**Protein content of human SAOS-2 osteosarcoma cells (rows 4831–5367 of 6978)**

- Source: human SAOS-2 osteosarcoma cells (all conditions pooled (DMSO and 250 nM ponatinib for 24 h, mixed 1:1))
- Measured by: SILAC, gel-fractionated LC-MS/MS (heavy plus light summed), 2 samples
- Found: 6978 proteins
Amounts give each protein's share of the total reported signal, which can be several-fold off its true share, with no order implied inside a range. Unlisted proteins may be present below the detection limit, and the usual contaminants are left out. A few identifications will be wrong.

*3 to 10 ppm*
gene	protein
ABCD4	Lysosomal cobalamin transporter ABCD4
ABHD4	(Lyso)-N-acylphosphatidylethanolamine lipase
ACAD11	Acyl-CoA dehydrogenase family member 11
ACADS	Short-chain specific acyl-CoA dehydrogenase, mitochondrial
ACBD6	Acyl-CoA-binding domain-containing protein 6
ACTR8	Actin-related protein 8
ADAM17	Disintegrin and metalloproteinase domain-containing protein 17
ADAM9	Disintegrin and metalloproteinase domain-containing protein 9
ADAT1	tRNA-specific adenosine deaminase 1
ADCY3	Adenylate cyclase type 3
ADCY7	Adenylate cyclase type 7
AGO1	Protein argonaute-1
AGO3	Protein argonaute-3
AGRN	Agrin
AKTIP	AKT-interacting protein
ALDH1A3	Retinaldehyde dehydrogenase 3
ALDH5A1	Succinate-semialdehyde dehydrogenase, mitochondrial
ALG10B/ALG10	Dol-P-Glc:Glc(2)Man(9)GlcNAc(2)-PP-Dol alpha-1,2-glucosyltransferase
ALG11	GDP-Man:Man(3)GlcNAc(2)-PP-Dol alpha-1,2-mannosyltransferase
ALG3	Dol-P-Man:Man(5)GlcNAc(2)-PP-Dol alpha-1,3-mannosyltransferase
ALG6	Dolichyl pyrophosphate Man9GlcNAc2 alpha-1,3-glucosyltransferase
ALKBH8	tRNA (carboxymethyluridine(34)-5-O)-methyltransferase ALKBH8
ALS2	Alsin
AMOTL2	Angiomotin-like protein 2
ANAPC2	Anaphase-promoting complex subunit 2
AP1S2	AP-1 complex subunit sigma-2
AP4E1	AP-4 complex subunit epsilon-1
AP4M1	AP-4 complex subunit mu-1
ARFRP1	ADP-ribosylation factor-related protein 1
ARHGEF6	Rho guanine nucleotide exchange factor 6
ARL4C	ADP-ribosylation factor-like protein 4C
ARSB	Arylsulfatase B
ASNSD1	Asparagine synthetase domain-containing protein 1
ATE1	Arginyl-tRNA--protein transferase 1
ATF7IP	Activating transcription factor 7-interacting protein 1
ATM	Serine-protein kinase ATM
ATP11A	Phospholipid-transporting ATPase IH
ATP13A2	Polyamine-transporting ATPase 13A2
ATP8B2	Phospholipid-transporting ATPase ID
ATP9A	Probable phospholipid-transporting ATPase IIA
ATXN1	Ataxin-1
AUH	Methylglutaconyl-CoA hydratase, mitochondrial
B4DM67	cDNA FLJ59343, highly similar to Exportin-2
B4GALNT1	Beta-1,4 N-acetylgalactosaminyltransferase 1
BAD	Bcl2-associated agonist of cell death
BAK1	Bcl-2 homologous antagonist/killer
BAZ2A	Bromodomain adjacent to zinc finger domain protein 2A
BCAM	Basal cell adhesion molecule
BCL2L12	Bcl-2-like protein 12
BIRC2	Baculoviral IAP repeat-containing protein 2
BIRC5	Baculoviral IAP repeat-containing protein 5
BLTP3A	Bridge-like lipid transfer protein family member 3A
BNIP2	BCL2/adenovirus E1B 19 kDa protein-interacting protein 2
BORCS5	BLOC-1-related complex subunit 5
BPGM	Bisphosphoglycerate mutase
BRAP	BRCA1-associated protein
BRD3	Bromodomain-containing protein 3
BRD4	Bromodomain-containing protein 4
BRPF1	Peregrin
BSCL2	Seipin
BTN3A3	Butyrophilin subfamily 3 member A3
C1GALT1	Glycoprotein-N-acetylgalactosamine 3-beta-galactosyltransferase 1
C1GALT1C1	C1GALT1-specific chaperone 1
C2CD2L	Phospholipid transfer protein C2CD2L
C4orf33	UPF0462 protein C4orf33
C5orf22	UPF0489 protein C5orf22
C6orf120	UPF0669 protein C6orf120
CAMK1	Calcium/calmodulin-dependent protein kinase type 1
CAMLG	Guided entry of tail-anchored proteins factor CAMLG
CAMSAP1	Calmodulin-regulated spectrin-associated protein 1
CAMSAP2	Calmodulin-regulated spectrin-associated protein 2
CASTOR2	Cytosolic arginine sensor for mTORC1 subunit 2
CCDC117	Coiled-coil domain-containing protein 117
CCDC186	Coiled-coil domain-containing protein 186
CCDC86	Coiled-coil domain-containing protein 86
CCNT1	Cyclin-T1
CCNY	Cyclin-Y
CDAN1	Codanin-1
CDC20	Cell division cycle protein 20 homolog
CDCA5	Sororin
CDK5RAP1	Mitochondrial tRNA methylthiotransferase CDK5RAP1
CENPO	Centromere protein O
CENPU	Centromere protein U
CEP85	Centrosomal protein of 85 kDa
CFAP298	Cilia- and flagella-associated protein 298
CFAP410	Cilia- and flagella-associated protein 410
CHD6	Chromodomain-helicase-DNA-binding protein 6
CHKA	Choline kinase alpha
CHSY1	Chondroitin sulfate synthase 1
CIAO3	Cytosolic iron-sulfur assembly component 3
CLP1	Polyribonucleotide 5'-hydroxyl-kinase Clp1
CLPTM1L	Lipid scramblase CLPTM1L
CLSPN	Claspin
CLU	Clusterin
CMC2	COX assembly mitochondrial protein 2 homolog
CNOT4	CCR4-NOT transcription complex subunit 4
CNTLN	Centlein
COL3A1	Collagen alpha-1(III) chain
COLGALT2	Procollagen galactosyltransferase 2
COMMD7	COMM domain-containing protein 7
COPZ2	Coatomer subunit zeta-2
COQ6	Ubiquinone biosynthesis monooxygenase COQ6, mitochondrial
CORO1A	Coronin-1A
CRADD	Death domain-containing protein CRADD
CRCP	DNA-directed RNA polymerase III subunit RPC9
CRELD2	Protein disulfide isomerase CRELD2
CROT	Peroxisomal carnitine O-octanoyltransferase
CRTC1	CREB-regulated transcription coactivator 1
CST3	Cystatin-C
CTDNEP1	CTD nuclear envelope phosphatase 1
CWC15	Spliceosome-associated protein CWC15 homolog
DCAF16	DDB1- and CUL4-associated factor 16
DDA1	DET1- and DDB1-associated protein 1
DDR2	Discoidin domain-containing receptor 2
DDX19B	ATP-dependent RNA helicase DDX19B
DDX31	ATP-dependent DNA helicase DDX31
DDX49	Probable ATP-dependent RNA helicase DDX49
DDX59	Probable ATP-dependent RNA helicase DDX59
DENND4B	DENN domain-containing protein 4B
DGCR8	Microprocessor complex subunit DGCR8
DGLUCY	D-glutamate cyclase, mitochondrial
DHRS11	Dehydrogenase/reductase SDR family member 11
DHRS7B	Dehydrogenase/reductase SDR family member 7B
DHTKD1	2-oxoadipate dehydrogenase complex component E1
DIPK2A	Divergent protein kinase domain 2A
DMAC2	Distal membrane-arm assembly complex protein 2
DNAL1	Dynein axonemal light chain 1
DNASE2	Deoxyribonuclease-2-alpha
DPP8	Dipeptidyl peptidase 8
DSTYK	Dual serine/threonine and tyrosine protein kinase
DTL	Denticleless protein homolog
DTNBP1	Dysbindin
DUS1L	tRNA-dihydrouridine(16/17) synthase [NAD(P)(+)]-like
DUS2	tRNA-dihydrouridine(20) synthase [NAD(P)+]-like
DUSP11	RNA/RNP complex-1-interacting phosphatase
DVL1/DVL1P1	Segment polarity protein dishevelled homolog DVL-1
DYNC1I1	Cytoplasmic dynein 1 intermediate chain 1
DYNC2H1	Cytoplasmic dynein 2 heavy chain 1
DYNC2I2	Cytoplasmic dynein 2 intermediate chain 2
E7EQZ9	
EARS2	Nondiscriminating glutamyl-tRNA synthetase EARS2, mitochondrial
EIF4ENIF1	Eukaryotic translation initiation factor 4E transporter
ELP5	Elongator complex protein 5
ENPP4	Bis(5'-adenosyl)-triphosphatase ENPP4
ENSA	Alpha-endosulfine
EPB41L1	Band 4.1-like protein 1
EPG5	Ectopic P granules protein 5 homolog
ERCC1	DNA excision repair protein ERCC-1
ETNK1	Ethanolamine kinase 1
EVI5	Ecotropic viral integration site 5 protein homolog
FAM111A	Serine protease FAM111A
FAM118B	Protein FAM118B
FAS	Tumor necrosis factor receptor superfamily member 6
FASTKD5	FAST kinase domain-containing protein 5, mitochondrial
FAT4	Protocadherin Fat 4
FBXO21	F-box only protein 21
FBXO3	F-box only protein 3
FERMT1	Fermitin family homolog 1
FKBP14	Peptidyl-prolyl cis-trans isomerase FKBP14
FLVCR1	Choline/ethanolamine transporter FLVCR1
FLYWCH2	FLYWCH family member 2
FRAS1	Extracellular matrix organizing protein FRAS1
FZD2	Frizzled-2
GAN	Gigaxonin
GATC	Glutamyl-tRNA(Gln) amidotransferase subunit C, mitochondrial
GCA	Grancalcin
GCC2	GRIP and coiled-coil domain-containing protein 2
GCFC2	Intron Large complex component GCFC2
GCNT1	Beta-1,3-galactosyl-O-glycosyl-glycoprotein beta-1,6-N-acetylglucosaminyltransferase
GDAP1	Ganglioside-induced differentiation-associated protein 1
GDAP2	Ganglioside-induced differentiation-associated protein 2
GIGYF1	GRB10-interacting GYF protein 1
GINS1	DNA replication complex GINS protein PSF1
GLE1	mRNA export factor GLE1
GLIPR1	Glioma pathogenesis-related protein 1
GLRX	Glutaredoxin-1
GMEB1	Glucocorticoid modulatory element-binding protein 1
GMNN	Geminin
GOLM2	Protein GOLM2
GORASP1	Golgi reassembly-stacking protein 1
GPR107	Protein GPR107
GPR180	Integral membrane protein GPR180
GRK6	G protein-coupled receptor kinase 6
GSE1	Genetic suppressor element 1
GTF2H2C/GTF2H2	General transcription factor IIH subunit 2-like protein
GTPBP2	GTP-binding protein 2
H1-0	Histone H1.0
H1-3	Histone H1.3
HAUS1	HAUS augmin-like complex subunit 1
HDAC3	Histone deacetylase 3
HECA	Headcase protein homolog
HEMK2	Methyltransferase HEMK2
HERC5	E3 ISG15--protein ligase HERC5
HIF1AN	Hypoxia-inducible factor 1-alpha inhibitor
HOMER3	Homer protein homolog 3
HPS5	BLOC-2 complex member HPS5
HRAS	GTPase HRas
HSPBAP1	HSPB1-associated protein 1
HYAL2	Hyaluronidase-2
HYPK	Huntingtin-interacting protein K
IBA57	Iron-sulfur cluster assembly factor IBA57, mitochondrial
IMP4	U3 small nucleolar ribonucleoprotein protein IMP4
ING5	Inhibitor of growth protein 5
INPP4B	Inositol polyphosphate 4-phosphatase type II
INSR	Insulin receptor
INTS10	Integrator complex subunit 10
INTS12	Integrator complex subunit 12
INTS8	Integrator complex subunit 8
INTS9	Integrator complex subunit 9
IPO13	Importin-13
ITPR2	Inositol 1,4,5-trisphosphate-gated calcium channel ITPR2
JMJD7/PLA2G4B	Bifunctional peptidase and (3S)-lysyl hydroxylase JMJD7
JUND	Transcription factor JunD
KAT2B	Histone acetyltransferase KAT2B
KAT8	Histone acetyltransferase KAT8
KCTD12	BTB/POZ domain-containing protein KCTD12
KDM6A	Lysine-specific demethylase 6A
KHDC4	KH homology domain-containing protein 4
KIAA1143	Uncharacterized protein KIAA1143
KIAA1191	Putative monooxygenase p33MONOX
KLHDC4	Kelch domain-containing protein 4
KLHL21	Kelch-like protein 21
KLHL22	Kelch-like protein 22
KNSTRN	Small kinetochore-associated protein
KSR1	Kinase suppressor of Ras 1
LANCL2	LanC-like protein 2
LENG1	Leukocyte receptor cluster member 1
LENG8	Leukocyte receptor cluster member 8
LGMN	Legumain
LIMD2	LIM domain-containing protein 2
LIMS2	LIM and senescent cell antigen-like-containing domain protein 2
LIN9	Protein lin-9 homolog
LLPH	Protein LLP homolog
LRCH2	Leucine-rich repeat and calponin homology domain-containing protein 2
LRP10	Low-density lipoprotein receptor-related protein 10
LRRC14	Leucine-rich repeat-containing protein 14
LYRM7	Complex III assembly factor LYRM7
MAB21L2/MAB21L1	Protein mab-21-like 2
MAFG	Transcription factor MafG
MAN2A2	Alpha-mannosidase 2x
MANBAL	Protein MANBAL
MAP1B	Microtubule-associated protein 1B
MAPKAP1	Target of rapamycin complex 2 subunit MAPKAP1
MATR3	Matrin-3
MBIP	MAP3K12-binding inhibitory protein 1
MCM3AP	Germinal-center associated nuclear protein
MCMBP	Mini-chromosome maintenance complex-binding protein
MCUB	Calcium uniporter regulatory subunit MCUb, mitochondrial
MEA1	Male-enhanced antigen 1
MED25	Mediator of RNA polymerase II transcription subunit 25
MED30	Mediator of RNA polymerase II transcription subunit 30
MELK	Maternal embryonic leucine zipper kinase
METTL26	Methyltransferase-like 26
MGA	MAX gene-associated protein
MGAT4B	Alpha-1,3-mannosyl-glycoprotein 4-beta-N-acetylglucosaminyltransferase B
MIB1	E3 ubiquitin-protein ligase MIB1
MIB2	E3 ubiquitin-protein ligase MIB2
MID1IP1	Mid1-interacting protein 1
MINDY3	Ubiquitin carboxyl-terminal hydrolase MINDY-3
MINK1	Misshapen-like kinase 1
MPHOSPH8	M-phase phosphoprotein 8
MPI	Mannose-6-phosphate isomerase
MRFAP1	MORF4 family-associated protein 1
MRPL34	Large ribosomal subunit protein bL34m
MRTFB	Myocardin-related transcription factor B
MT-CO3	Cytochrome c oxidase subunit 3
MTHFS	5-formyltetrahydrofolate cyclo-ligase
MTMR10	Myotubularin-related protein 10
MTMR12	Myotubularin-related protein 12
MVB12A	Multivesicular body subunit 12A
MYL12A	Myosin regulatory light chain 12A
MYLK	Myosin light chain kinase, smooth muscle
MYO1B	Unconventional myosin-Ib
MYO6	Unconventional myosin-VI
NAA30	N-alpha-acetyltransferase 30
NAB2	NGFI-A-binding protein 2
NADSYN1	Glutamine-dependent NAD(+) synthetase
NDE1	Nuclear distribution protein nudE homolog 1
NEDD1	Protein NEDD1
NEK1	Serine/threonine-protein kinase Nek1
NIFK	MKI67 FHA domain-interacting nucleolar phosphoprotein
NIN	Ninein
NME6	Nucleoside diphosphate kinase 6
NOL3	Nucleolar protein 3
NOL4L	Nucleolar protein 4-like
NOL7	U3 small nucleolar RNA-associated protein NOL7
NOL8	Nucleolar protein 8
NOMO2/NOMO3	BOS complex subunit NOMO2
NOP14	Nucleolar protein 14
NRF1	Nuclear respiratory factor 1
NSMCE1	Non-structural maintenance of chromosomes element 1 homolog
NSMCE2	E3 SUMO-protein ligase NSE2
NSRP1	Nuclear speckle splicing regulatory protein 1
NSUN5	28S rRNA (cytosine-C(5))-methyltransferase
NT5E	5'-nucleotidase
NTAN1	Protein N-terminal asparagine amidohydrolase
NUMA1	Nuclear mitotic apparatus protein 1
NUMB	Protein numb homolog
NUP42	Nucleoporin NUP42
NXT1	NTF2-related export protein 1
OFD1	Centriole and centriolar satellite protein OFD1
OPHN1	Oligophrenin-1
ORC6	Origin recognition complex subunit 6
ORMDL2	ORM1-like protein 2
ORMDL3	ORM1-like protein 3
OSBPL1A	Oxysterol-binding protein-related protein 1
PALM	Paralemmin-1
PALMD	Palmdelphin
PARG	Poly(ADP-ribose) glycohydrolase
PARL	Presenilin-associated rhomboid-like protein, mitochondrial
PARP2	Poly [ADP-ribose] polymerase 2
PCYOX1L	Prenylcysteine oxidase 1-like
PDF	Peptide deformylase, mitochondrial
PDK1	[Pyruvate dehydrogenase (acetyl-transferring)] kinase isozyme 1, mitochondrial
PDLIM2	PDZ and LIM domain protein 2
PEAK1	Inactive tyrosine-protein kinase PEAK1
PGPEP1	Pyroglutamyl-peptidase 1
PHACTR2	Phosphatase and actin regulator 2
PHKG2	Phosphorylase b kinase gamma catalytic chain, liver/testis isoform
PIAS3	E3 SUMO-protein ligase PIAS3
PIGG	GPI ethanolamine phosphate transferase 2, catalytic subunit
PIK3CA	Phosphatidylinositol 4,5-bisphosphate 3-kinase catalytic subunit alpha isoform
PITPNM1	Membrane-associated phosphatidylinositol transfer protein 1
PKD2	Polycystin-2
PLXDC2	Plexin domain-containing protein 2
PODXL2	Podocalyxin-like protein 2
POLB	DNA polymerase beta
POLE	DNA polymerase epsilon catalytic subunit A
POLR1D	DNA-directed RNA polymerases I and III subunit RPAC2
POLR1G	DNA-directed RNA polymerase I subunit RPA34
POLR2D	DNA-directed RNA polymerase II subunit RPB4
POLR2J2/POLR2J/POLR2J3	DNA-directed RNA polymerase II subunit RPB11-b1
POLR2L	DNA-directed RNA polymerases I, II, and III subunit RPABC5
POLR3B	DNA-directed RNA polymerase III subunit RPC2
POLR3D	DNA-directed RNA polymerase III subunit RPC4
POLR3F	DNA-directed RNA polymerase III subunit RPC6
PPIG	Peptidyl-prolyl cis-trans isomerase G
PPIL2	RING-type E3 ubiquitin-protein ligase PPIL2
PPP1R3D	Protein phosphatase 1 regulatory subunit 3D
PPP2CB	Serine/threonine-protein phosphatase 2A catalytic subunit beta isoform
PRKAA2	5'-AMP-activated protein kinase catalytic subunit alpha-2
PRKAB1	5'-AMP-activated protein kinase subunit beta-1
PRMT7	Protein arginine N-methyltransferase 7
PRP4K	Serine/threonine-protein kinase PRP4 homolog
PRPF18	Pre-mRNA-splicing factor 18
PRR5L	Proline-rich protein 5-like
PTCD1	Pentatricopeptide repeat-containing protein 1, mitochondrial
PTPN13	Tyrosine-protein phosphatase non-receptor type 13
PTPN2	Tyrosine-protein phosphatase non-receptor type 2
PTPRJ	Receptor-type tyrosine-protein phosphatase eta
PTRH1	Peptidyl-tRNA hydrolase
PUF60	Poly(U)-binding-splicing factor PUF60
PUM2	Pumilio homolog 2
PUM3	Pumilio homolog 3
PXK	PX domain-containing protein kinase-like protein
PYROXD1	Pyridine nucleotide-disulfide oxidoreductase domain-containing protein 1
RAB29	Ras-related protein Rab-7L1
RAB43	Ras-related protein Rab-43
RAB6B	Ras-related protein Rab-6B
RABAC1	Prenylated Rab acceptor protein 1
RAD17	Cell cycle checkpoint protein RAD17
RAD9A	Cell cycle checkpoint control protein RAD9A
RAI14	Ankycorbin
RALBP1	RalA-binding protein 1
RALGPS2	Ras-specific guanine nucleotide-releasing factor RalGPS2
RB1CC1	RB1-inducible coiled-coil protein 1
RBBP6	E3 ubiquitin-protein ligase RBBP6
RBBP9	Serine hydrolase RBBP9
RBM10	RNA-binding protein 10
RBM33	RNA-binding protein 33
RBM34	RNA-binding protein 34
RBM6	RNA-binding protein 6
RCC1L	RCC1-like G exchanging factor-like protein
RECQL5	ATP-dependent DNA helicase Q5
RELCH	RAB11-binding protein RELCH
REPIN1	DNA-binding protein REPIN1
RFLNB	Refilin-B
RFX1	MHC class II regulatory factor RFX1
RFXANK	DNA-binding protein RFXANK
RHPN2	Rhophilin-2
RIOX2	Ribosomal oxygenase 2
RIPK2	Receptor-interacting serine/threonine-protein kinase 2
RNF139	E3 ubiquitin-protein ligase RNF139
RNF181	E3 ubiquitin-protein ligase RNF181
RNF2	E3 ubiquitin-protein ligase RING2
ROR2	Tyrosine-protein kinase transmembrane receptor ROR2
RPL36A	Large ribosomal subunit protein eL42
RPS19BP1	Active regulator of SIRT1
RPS6KA4	Ribosomal protein S6 kinase alpha-4
RPS6KB2	Ribosomal protein S6 kinase beta-2
RRAGC	Ras-related GTP-binding protein C
RRP7A	Ribosomal RNA-processing protein 7 homolog A
RTL8C/RTL8B	Retrotransposon Gag-like protein 8C
RUFY2	RUN and FYVE domain-containing protein 2
RUNX2	Runt-related transcription factor 2
RWDD3	RWD domain-containing protein 3
SAR1B	Small COPII coat GTPase SAR1B
SCAF11	Protein SCAF11
SCAP	Sterol regulatory element-binding protein cleavage-activating protein
SCLT1	Sodium channel and clathrin linker 1
SCO2	Protein SCO2 homolog, mitochondrial
SDC4	Syndecan-4
SDF2	Stromal cell-derived factor 2
SELENOM	Selenoprotein M
SEMA4C	Semaphorin-4C
SESTD1	SEC14 domain and spectrin repeat-containing protein 1
SFT2D3	Vesicle transport protein SFT2C
SFXN5	Sideroflexin-5
SGCE	Epsilon-sarcoglycan
SGO2	Shugoshin 2
SGTB	Small glutamine-rich tetratricopeptide repeat-containing protein beta
SH2B1	SH2B adapter protein 1
SLC12A7	Solute carrier family 12 member 7
SLC17A5	Sialin
SLC19A1	Reduced folate transporter
SLC25A16	Solute carrier family 25 member 16
SLC25A19	Mitochondrial thiamine pyrophosphate carrier
SLC25A32	Solute carrier family 25 member 32
SLC30A6	Zinc transporter 6
SLC35A2	UDP-galactose translocator
SLC35A3	UDP-N-acetylglucosamine transporter
SLC35B1	Solute carrier family 35 member B1
SLC67A1	Solute carrier family 67 member A1
SLC6A8	Sodium- and chloride-dependent creatine transporter 1
SLU7	Pre-mRNA-splicing factor SLU7
SMAD1	Mothers against decapentaplegic homolog 1
SMC5	Structural maintenance of chromosomes protein 5
SMIM11	Small integral membrane protein 11
SMIM13	Small integral membrane protein 13
SMURF2	E3 ubiquitin-protein ligase SMURF2
SNX14	Sorting nexin-14
SNX16	Sorting nexin-16
SNX25	Sorting nexin-25
SORBS3	Vinexin
SP100	Nuclear autoantigen Sp-100
SPEN	Msx2-interacting protein
SPG11	Spatacsin
SPINDOC	Spindlin interactor and repressor of chromatin-binding protein
SPRYD7	SPRY domain-containing protein 7
SPTAN1	Spectrin alpha chain, non-erythrocytic 1
SRCAP	Helicase SRCAP
SRR	Serine racemase
STARD3NL	STARD3 N-terminal-like protein
STARD7	StAR-related lipid transfer protein 7, mitochondrial
STAU2	Double-stranded RNA-binding protein Staufen homolog 2
STRIP2	Striatin-interacting protein 2
STXBP4	Syntaxin-binding protein 4
SUPT7L	STAGA complex 65 subunit gamma
SYDE1	Rho GTPase-activating protein SYDE1
SYNCRIP	Heterogeneous nuclear ribonucleoprotein Q
TAF12	Transcription initiation factor TFIID subunit 12
TAF4	Transcription initiation factor TFIID subunit 4
TAF6L	TAF6-like RNA polymerase II p300/CBP-associated factor-associated factor 65 kDa subunit 6L
TBC1D1	TBC1 domain family member 1
TBC1D10C	Carabin
TBC1D25	TBC1 domain family member 25
TBC1D7	TBC1 domain family member 7
TBP/TBPL2	TATA-box-binding protein
TCEAL4	Transcription elongation factor A protein-like 4
TDP1	Tyrosyl-DNA phosphodiesterase 1
TDRD3	Tudor domain-containing protein 3
TDRD7	Tudor domain-containing protein 7
TEFM	Transcription elongation factor, mitochondrial
TEPSIN	AP-4 complex accessory subunit Tepsin
TFCP2	Alpha-globin transcription factor CP2
THAP12	52 kDa repressor of the inhibitor of the protein kinase
THG1L	Probable tRNA(His) guanylyltransferase
THOC7	THO complex subunit 7
TLE1	Transducin-like enhancer protein 1
TLE5	TLE family member 5
TMBIM1	Protein lifeguard 3
TMED4	Transmembrane emp24 domain-containing protein 4
TMEM115	Transmembrane protein 115
TMEM160	Transmembrane protein 160
TMEM175	Endosomal/lysosomal proton channel TMEM175
TMEM230	Transmembrane protein 230
TMEM41A	Transmembrane protein 41A
TMEM50A	Transmembrane protein 50A
TMEM94	Transmembrane protein 94
TMF1	TATA element modulatory factor
TNFRSF12A	Tumor necrosis factor receptor superfamily member 12A
TNIP1	TNFAIP3-interacting protein 1
TOMM6	Mitochondrial import receptor subunit TOM6 homolog
TOR3A	Torsin-3A
TPP2	Tripeptidyl-peptidase 2
TRA2A	Transformer-2 protein homolog alpha
TRAPPC13	Trafficking protein particle complex subunit 13
TRAPPC9	Trafficking protein particle complex subunit 9
TREX1	Three-prime repair exonuclease 1
TRIM21	E3 ubiquitin-protein ligase TRIM21
TRIM24	Transcription intermediary factor 1-alpha
TRIP12	E3 ubiquitin-protein ligase TRIP12
TRMT2A	tRNA (uracil-5-)-methyltransferase homolog A
TSC22D4	TSC22 domain family protein 4
TTC39C	Tetratricopeptide repeat protein 39C
TTC7B	Tetratricopeptide repeat protein 7B
TTI1	TELO2-interacting protein 1 homolog
TUBE1	Tubulin epsilon chain
TUSC1	Tumor suppressor candidate gene 1 protein
TYW3	tRNA wybutosine-synthesizing protein 3 homolog
UBA7	Ubiquitin-like modifier-activating enzyme 7
UBAP2	Ubiquitin-associated protein 2
UBE2D1/UBE2D4	Ubiquitin-conjugating enzyme E2 D1
UBP1	Upstream-binding protein 1
UHRF2	E3 ubiquitin-protein ligase UHRF2
USP1	Ubiquitin carboxyl-terminal hydrolase 1
USP25	Ubiquitin carboxyl-terminal hydrolase 25
USP3	Ubiquitin carboxyl-terminal hydrolase 3
USP38	Ubiquitin carboxyl-terminal hydrolase 38
USP40	Ubiquitin carboxyl-terminal hydrolase 40
UTP23	rRNA-processing protein UTP23 homolog
UXS1	UDP-glucuronic acid decarboxylase 1
UXT	Protein UXT
VAMP2	Vesicle-associated membrane protein 2
VEZF1	Vascular endothelial zinc finger 1
VEZT	Vezatin
VPS37A	Vacuolar protein sorting-associated protein 37A
WDFY3	WD repeat and FYVE domain-containing protein 3
WDR19	WD repeat-containing protein 19
WDR45	WD repeat domain phosphoinositide-interacting protein 4
WDR75	WD repeat-containing protein 75
WIPF1	WAS/WASL-interacting protein family member 1
WLS	Protein wntless homolog
WRAP53	Telomerase Cajal body protein 1
WWTR1	WW domain-containing transcription regulator protein 1
XRCC4	DNA repair protein XRCC4
YIF1B	Protein YIF1B
ZBTB4	Zinc finger and BTB domain-containing protein 4
ZBTB8OS	Protein archease
ZEB1	Zinc finger E-box-binding homeobox 1
ZGPAT	Zinc finger CCCH-type with G patch domain-containing protein
ZNF24	Zinc finger protein 24
ZNF462	Zinc finger protein 462
ZNF629	Zinc finger protein 629
ZNF800	Zinc finger protein 800
ZWINT	Outer kinetochore KNL1 complex subunit ZWINT
ZXDA/ZXDB	Zinc finger X-linked protein ZXDA